# Glycylpeptide N-tetradecanoyltransferase (NMT1), Macaca fascicularis [A0A7N9D0F8]

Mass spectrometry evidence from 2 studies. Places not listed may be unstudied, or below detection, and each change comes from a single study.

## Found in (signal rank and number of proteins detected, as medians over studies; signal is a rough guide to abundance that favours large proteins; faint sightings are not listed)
- spinal cord | #1600 of 5200 (1 study)
- cerebral cortex | #1700 of 5300 (1 study)
- liver | #2100 of 4300 (1 study)